## Hemoglobin subunit epsilon 1 (HBB) in Macaca mulatta [F7AV81]

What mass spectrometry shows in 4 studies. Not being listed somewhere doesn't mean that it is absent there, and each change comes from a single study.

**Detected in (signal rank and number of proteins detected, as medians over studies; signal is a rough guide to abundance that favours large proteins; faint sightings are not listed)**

adrenal gland — rank 1 of 7100 (1 study)
spleen — rank 1 of 6400 (1 study)
lung — rank 1 of 6200 (1 study)
kidney — rank 1 of 5900 (1 study)
carotid artery — rank 1 of 4500 (1 study)
femoral artery — rank 1 of 3500 (1 study)
femoral vein — rank 1 of 3300 (1 study)
liver — rank 2 of 4900 (1 study)
heart — rank 2 of 3300 (1 study)
pituitary gland — rank 3 of 7200 (1 study)
cecum — rank 3 of 6500 (1 study)
thyroid gland — rank 3 of 5000 (1 study)
stomach — rank 4 of 6600 (1 study)
frontal pole — rank 4 of 6000 (1 study)
ileocecum — rank 4 of 5300 (1 study)
entorhinal cortex — rank 2 of 1300 (1 study)
primary visual cortex — rank 2 of 1200 (1 study)
aortic arch — rank 4 of 4800 (1 study)
facial skin — rank 4 of 3400 (1 study)
uterus — rank 5 of 4800 (1 study)
thymus — rank 6 of 6800 (1 study)
duodenum — rank 6 of 5900 (1 study)
pancreas — rank 6 of 5300 (1 study)
fallopian tube — rank 8 of 6400 (1 study)
dorsolateral prefrontal cortex — rank 4 of 1100 (1 study)
skin of back — rank 9 of 5300 (1 study)
ovary — rank 11 of 4400 (1 study)
skeletal muscle — rank 19 of 2000 (1 study)
cerebrospinal fluid — rank 120 of 750 (1 study)

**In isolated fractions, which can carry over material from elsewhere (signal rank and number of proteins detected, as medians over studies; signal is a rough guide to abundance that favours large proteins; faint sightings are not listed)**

blood plasma, depleted of abundant proteins — rank 68 of 300 (1 study)

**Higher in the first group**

elderly (23-27 years) vs juvenile (3 years) [ovary of female rhesus macaques]: 12× (n=4)